Escherichia coli yghA – Uncharacterized oxidoreductase YghA

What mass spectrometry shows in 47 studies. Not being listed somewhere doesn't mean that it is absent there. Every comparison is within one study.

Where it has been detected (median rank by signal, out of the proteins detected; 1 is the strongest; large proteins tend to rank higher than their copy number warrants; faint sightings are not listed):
* cultured cells (Escherichia coli with Escherichia phage hildybeyeler) | #390 of 2400 (1 study)
* cultured cells | #530 of 1900 (37 studies, middle half 400 to 1000)
* biofilm | #590 of 2100 (2 studies, 540 to 650)
* adhered cells | #640 of 950 (1 study)
* cultured cells (Escherichia coli with Eggerthella lenta) | #790 of 1300 (1 study)
* cultured cells (Escherichia coli with Escherichia virus T7) | #1800 of 2700 (1 study)

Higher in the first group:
* Escherichia coli cells | pta mutant vs wild type | 2.3x (n=3)
* Escherichia coli MG1655 cultures grown to mid-log phase | rpoB H526Y mutant vs wild type | 2.1x (n=3)
* Escherichia coli K-12 DH5α cells grown in M9LB medium | exponential phase vs lag phase | 1.4x (n=3)
* Escherichia coli K-12 DH5α cells grown in M9LB medium | early stationary phase vs exponential phase | 1.7x (n=3)
* Escherichia coli K-12 MG1655 cultures | lon E240K suppressor vs rnpA49 parent, both at 30 C | 1.9x (n=2)
* Escherichia coli K-12 MG1655 cultures | lon E240K suppressor vs rnpA49 parent, both at 40 C | 1.5x (n=2)
* Escherichia coli BW25113 cells grown in M9 minimal medium | argR deletion vs wild type, both in glucose | 1.8x (n=3)
* Escherichia coli BW25113 cells grown in M9 minimal medium | argR deletion vs wild type, both in glucose plus L-arginine | 2.1x (n=3)
* Escherichia coli cells grown in M9 minimal medium | strain LY177 vs strain BW25113, both in glucose | 1.5x (n=3)
* Escherichia coli BW25113 cells grown in Mueller Hinton broth, stationary phase | tolC ybjP double deletion vs wild type, stationary phase | 1.5x (n=3)
* soluble fraction of E. coli delta metC cells grown in minimal medium to stationary phase | Resc4 expression vs natural metC expression | 2.2x (n=3)

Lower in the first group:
* Escherichia coli BW25113 cultures | ssrA deletion vs wild type, mid-log in LB | 1.6x (n=3)
* Escherichia coli W3110 Δrha cells carrying a rhamnose-inducible expression vector, grown in LB | periplasmic hGH production (Hbp signal peptide) vs empty vector | quantified only in empty vector (n=3)
* Escherichia coli W3110 Δrha cells carrying a rhamnose-inducible expression vector, grown in LB | periplasmic hGH production (OmpA signal peptide) vs empty vector | quantified only in empty vector (n=3)
* Escherichia coli K-12 cells growing in LB | 90 min outgrowth vs stationary phase (0 min) | 1.5x (n=2)
* Escherichia coli K-12 MG1655 cells grown in Gutnick minimal medium and nitrogen-starved for 24 h | hfq deletion vs wild type | 5.6x (n=3)
* Escherichia coli K-12 MG1655 cultures | 5x rnpA49 amplification vs rnpA49 parent, both at 40 C | 1.5x (n=2)
* Escherichia coli BW25113 cells grown anaerobically in LB with nitrate | tusA deletion vs wild type | 2.9x (n=3)
* Escherichia coli BW25113 cells grown anaerobically in LB with nitrate | mnmA deletion vs wild type | 2x (n=3)
* engineered formatotrophic Escherichia coli K4 strains carrying the mevalonate pathway plasmid | evolved K4Me2 vs K4e parental strain, during mevalonate production | 6.8x (n=4)
* engineered formatotrophic Escherichia coli K4 strains | evolved K4Me2 vs K4e parental strain | 2.5x (n=3)
* Escherichia coli BW25113 cells grown in M9 minimal medium | glucose plus casamino acids vs glucose only, wild type | 2x (n=3)
* Escherichia coli cells grown in M9 minimal medium | glucose plus casamino acids vs glucose only, strain LY177 | 2.6x (n=3)
* engineered E. coli strain MX203 cultures | 0.05 mM IPTG vs no IPTG, phaB plasmid | 2.3x (n=3)
* engineered E. coli strain MX203 cultures | 0.5 mM IPTG vs no IPTG, phaB plasmid | 3.2x (n=3)